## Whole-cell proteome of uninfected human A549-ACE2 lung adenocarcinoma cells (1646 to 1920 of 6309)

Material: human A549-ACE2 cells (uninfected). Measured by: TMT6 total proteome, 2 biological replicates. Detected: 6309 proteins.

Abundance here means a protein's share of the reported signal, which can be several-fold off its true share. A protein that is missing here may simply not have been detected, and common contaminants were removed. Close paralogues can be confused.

| rank | gene | share (%) |
| --- | --- | --- |
| 1646 | NMD3 | 0.016 |
| 1647 | AKR7A2 | 0.016 |
| 1648 | H1-2 | 0.016 |
| 1649 | NAPA | 0.016 |
| 1650 | WTAP | 0.016 |
| 1651 | NCEH1 | 0.016 |
| 1652 | GATAD2A | 0.016 |
| 1653 | FYCO1 | 0.016 |
| 1654 | PTPRJ | 0.016 |
| 1655 | SNX12 | 0.016 |
| 1656 | LIMS1 | 0.016 |
| 1657 | RPSA | 0.016 |
| 1658 | ANAPC7 | 0.016 |
| 1659 | TBC1D15 | 0.016 |
| 1660 | SMG1 | 0.016 |
| 1661 | QNG1 | 0.016 |
| 1662 | MRPS26 | 0.016 |
| 1663 | IRF2BP2 | 0.016 |
| 1664 | CHMP4B | 0.016 |
| 1665 | PSMD14 | 0.016 |
| 1666 | EIF2B1 | 0.016 |
| 1667 | RABL6 | 0.016 |
| 1668 | LARS2 | 0.016 |
| 1669 | NCOA5 | 0.016 |
| 1670 | NUDT9 | 0.016 |
| 1671 | CARMIL1 | 0.016 |
| 1672 | KRI1 | 0.016 |
| 1673 | ATP1B1 | 0.016 |
| 1674 | SNX27 | 0.016 |
| 1675 | USH1C | 0.016 |
| 1676 | SMARCE1 | 0.016 |
| 1677 | PIGT | 0.016 |
| 1678 | NOC3L | 0.016 |
| 1679 | SF3A2 | 0.016 |
| 1680 | ZMYND8 | 0.016 |
| 1681 | HAUS6 | 0.016 |
| 1682 | RHPN2 | 0.016 |
| 1683 | PGRMC2 | 0.016 |
| 1684 | DUS4L-BCAP29 | 0.016 |
| 1685 | CDKN2AIP | 0.016 |
| 1686 | ARHGEF7 | 0.016 |
| 1687 | SNRNP40 | 0.016 |
| 1688 | PLRG1 | 0.016 |
| 1689 | SMC6 | 0.016 |
| 1690 | HMGB2 | 0.016 |
| 1691 | KRR1 | 0.016 |
| 1692 | WASHC5 | 0.016 |
| 1693 | DENND4C | 0.016 |
| 1694 | NDUFA12 | 0.016 |
| 1695 | OCIAD1 | 0.016 |
| 1696 | PHKA1 | 0.016 |
| 1697 | RBM6 | 0.016 |
| 1698 | SLC27A2 | 0.016 |
| 1699 | SAMM50 | 0.016 |
| 1700 | SEC23A | 0.016 |
| 1701 | COASY | 0.016 |
| 1702 | ISY1 | 0.016 |
| 1703 | CPOX | 0.016 |
| 1704 | TOMM20 | 0.016 |
| 1705 | PHF3 | 0.016 |
| 1706 | EXOC8 | 0.016 |
| 1707 | NSRP1 | 0.016 |
| 1708 | ARHGAP18 | 0.016 |
| 1709 | ARL6IP5 | 0.016 |
| 1710 | RBM22 | 0.016 |
| 1711 | SCYL2 | 0.016 |
| 1712 | TMF1 | 0.016 |
| 1713 | EGLN1 | 0.016 |
| 1714 | TBK1 | 0.016 |
| 1715 | PSMB2 | 0.016 |
| 1716 | FNBP1L | 0.016 |
| 1717 | NCBP3 | 0.016 |
| 1718 | GADD45GIP1 | 0.016 |
| 1719 | CNOT2 | 0.016 |
| 1720 | MAP7D1 | 0.016 |
| 1721 | BRD3 | 0.016 |
| 1722 | GNE | 0.015 |
| 1723 | RPL27A | 0.015 |
| 1724 | EIF4G3 | 0.015 |
| 1725 | MCU | 0.015 |
| 1726 | DNAJC1 | 0.015 |
| 1727 | MAT2B | 0.015 |
| 1728 | MAIP1 | 0.015 |
| 1729 | PPIF | 0.015 |
| 1730 | PPAN-P2RY11 | 0.015 |
| 1731 | LSM14A | 0.015 |
| 1732 | UCK2 | 0.015 |
| 1733 | ADAM9 | 0.015 |
| 1734 | THOC5 | 0.015 |
| 1735 | ERLIN2 | 0.015 |
| 1736 | PNO1 | 0.015 |
| 1737 | ARID1A | 0.015 |
| 1738 | M6PR | 0.015 |
| 1739 | IMPDH1 | 0.015 |
| 1740 | TWF1 | 0.015 |
| 1741 | TXN | 0.015 |
| 1742 | CDK5RAP3 | 0.015 |
| 1743 | DDX56 | 0.015 |
| 1744 | SNU13 | 0.015 |
| 1745 | VPS33B | 0.015 |
| 1746 | UFD1 | 0.015 |
| 1747 | IST1 | 0.015 |
| 1748 | CCNT1 | 0.015 |
| 1749 | GNAS | 0.015 |
| 1750 | GNPDA1 | 0.015 |
| 1751 | AIP | 0.015 |
| 1752 | DOCK1 | 0.015 |
| 1753 | LARP4B | 0.015 |
| 1754 | RPL22L1 | 0.015 |
| 1755 | GMFB | 0.015 |
| 1756 | TKFC | 0.015 |
| 1757 | UQCRB | 0.015 |
| 1758 | DIS3L2 | 0.015 |
| 1759 | CD2BP2 | 0.015 |
| 1760 | HMMR | 0.015 |
| 1761 | LSM6 | 0.015 |
| 1762 | CNN3 | 0.015 |
| 1763 | CLPB | 0.015 |
| 1764 | CLIC4 | 0.015 |
| 1765 | DPM1 | 0.015 |
| 1766 | GSN | 0.015 |
| 1767 | SLC4A2 | 0.015 |
| 1768 | RBBP4 | 0.015 |
| 1769 | BAZ2A | 0.015 |
| 1770 | MPHOSPH6 | 0.015 |
| 1771 | RPL23 | 0.015 |
| 1772 | NDUFS4 | 0.015 |
| 1773 | ARMT1 | 0.015 |
| 1774 | ACTR1A | 0.015 |
| 1775 | AKT2 | 0.015 |
| 1776 | FN3KRP | 0.015 |
| 1777 | COPS5 | 0.015 |
| 1778 | NEDD8 | 0.015 |
| 1779 | ZZEF1 | 0.015 |
| 1780 | FKBP5 | 0.015 |
| 1781 | MRPS7 | 0.015 |
| 1782 | STXBP3 | 0.015 |
| 1783 | NHLRC2 | 0.015 |
| 1784 | MTHFS | 0.015 |
| 1785 | ARID4B | 0.015 |
| 1786 | NOSIP | 0.015 |
| 1787 | DHX38 | 0.015 |
| 1788 | MRPL17 | 0.015 |
| 1789 | CHD1L | 0.015 |
| 1790 | PAK2 | 0.015 |
| 1791 | YARS2 | 0.015 |
| 1792 | EPN1 | 0.015 |
| 1793 | GLDC | 0.015 |
| 1794 | SARS1 | 0.015 |
| 1795 | CYP2S1 | 0.015 |
| 1796 | PFN2 | 0.015 |
| 1797 | EMC2 | 0.015 |
| 1798 | EPS15 | 0.015 |
| 1799 | GIPC1 | 0.015 |
| 1800 | CNN2 | 0.015 |
| 1801 | CMPK1 | 0.015 |
| 1802 | ARPC3 | 0.015 |
| 1803 | GEMIN4 | 0.015 |
| 1804 | INTS4 | 0.015 |
| 1805 | NEDD4 | 0.015 |
| 1806 | ABCD3 | 0.015 |
| 1807 | HARS2 | 0.015 |
| 1808 | SERPINB9 | 0.015 |
| 1809 | QRICH1 | 0.015 |
| 1810 | GPATCH1 | 0.015 |
| 1811 | RAB6A | 0.015 |
| 1812 | RAB18 | 0.015 |
| 1813 | CORO1B | 0.015 |
| 1814 | DECR2 | 0.015 |
| 1815 | PURA | 0.015 |
| 1816 | GOLM2 | 0.015 |
| 1817 | BCAT2 | 0.015 |
| 1818 | DLGAP5 | 0.015 |
| 1819 | DHCR7 | 0.015 |
| 1820 | EXOC1 | 0.015 |
| 1821 | MIPEP | 0.015 |
| 1822 | MRPS35 | 0.015 |
| 1823 | POLRMT | 0.015 |
| 1824 | RRP8 | 0.015 |
| 1825 | SYNE1 | 0.015 |
| 1826 | PWP1 | 0.015 |
| 1827 | ZMAT2 | 0.015 |
| 1828 | MMUT | 0.015 |
| 1829 | CDCA2 | 0.015 |
| 1830 | ARHGAP5 | 0.015 |
| 1831 | PBRM1 | 0.015 |
| 1832 | WDR70 | 0.014 |
| 1833 | RMDN3 | 0.014 |
| 1834 | GOPC | 0.014 |
| 1835 | CMTR1 | 0.014 |
| 1836 | CA12 | 0.014 |
| 1837 | MSH3 | 0.014 |
| 1838 | RABGAP1 | 0.014 |
| 1839 | RPS14 | 0.014 |
| 1840 | APOL2 | 0.014 |
| 1841 | GRWD1 | 0.014 |
| 1842 | NOM1 | 0.014 |
| 1843 | ADD1 | 0.014 |
| 1844 | UTP4 | 0.014 |
| 1845 | RPL7L1 | 0.014 |
| 1846 | XRN1 | 0.014 |
| 1847 | KIF13B | 0.014 |
| 1848 | GBE1 | 0.014 |
| 1849 | RAB35 | 0.014 |
| 1850 | AGL | 0.014 |
| 1851 | KIFBP | 0.014 |
| 1852 | RPRD2 | 0.014 |
| 1853 | WDR11 | 0.014 |
| 1854 | LAS1L | 0.014 |
| 1855 | COPE | 0.014 |
| 1856 | ICE2 | 0.014 |
| 1857 | PRDX4 | 0.014 |
| 1858 | DCBLD2 | 0.014 |
| 1859 | ACSF3 | 0.014 |
| 1860 | CHMP7 | 0.014 |
| 1861 | TIAL1 | 0.014 |
| 1862 | RPL22 | 0.014 |
| 1863 | PPP3CA | 0.014 |
| 1864 | TERF2IP | 0.014 |
| 1865 | MTCH2 | 0.014 |
| 1866 | YTHDC1 | 0.014 |
| 1867 | EXOC4 | 0.014 |
| 1868 | MAPK1 | 0.014 |
| 1869 | MEMO1 | 0.014 |
| 1870 | CCDC50 | 0.014 |
| 1871 | HDAC1 | 0.014 |
| 1872 | PLOD1 | 0.014 |
| 1873 | G3BP1 | 0.014 |
| 1874 | CHMP5 | 0.014 |
| 1875 | BPNT2 | 0.014 |
| 1876 | AK2 | 0.014 |
| 1877 | RAB5C | 0.014 |
| 1878 | ADD2 | 0.014 |
| 1879 | NAA50 | 0.014 |
| 1880 | PALS1 | 0.014 |
| 1881 | CAPNS1 | 0.014 |
| 1882 | LGALS1 | 0.014 |
| 1883 | THUMPD3 | 0.014 |
| 1884 | PGP | 0.014 |
| 1885 | CPNE1 | 0.014 |
| 1886 | SEC23B | 0.014 |
| 1887 | MLH1 | 0.014 |
| 1888 | TRMT10C | 0.014 |
| 1889 | PUM1 | 0.014 |
| 1890 | CUTC | 0.014 |
| 1891 | NDUFAF2 | 0.014 |
| 1892 | KNOP1 | 0.014 |
| 1893 | PCF11 | 0.014 |
| 1894 | C19orf53 | 0.014 |
| 1895 | AK1 | 0.014 |
| 1896 | TARS2 | 0.014 |
| 1897 | TBC1D5 | 0.014 |
| 1898 | EIF6 | 0.014 |
| 1899 | RPS20 | 0.014 |
| 1900 | AGK | 0.014 |
| 1901 | SENP3 | 0.014 |
| 1902 | PRPS2 | 0.014 |
| 1903 | OSBPL3 | 0.014 |
| 1904 | PPP1R12C | 0.014 |
| 1905 | ABCF3 | 0.014 |
| 1906 | SKP1 | 0.014 |
| 1907 | FOCAD | 0.014 |
| 1908 | SUN1 | 0.014 |
| 1909 | SPEN | 0.014 |
| 1910 | AACS | 0.014 |
| 1911 | UBA3 | 0.014 |
| 1912 | EMC7 | 0.014 |
| 1913 | DAPK1 | 0.014 |
| 1914 | PFKFB3 | 0.014 |
| 1915 | CPLX2 | 0.014 |
| 1916 | EMD | 0.014 |
| 1917 | GAPVD1 | 0.014 |
| 1918 | ODR4 | 0.014 |
| 1919 | DNAJA3 | 0.014 |
| 1920 | NUCB2 | 0.014 |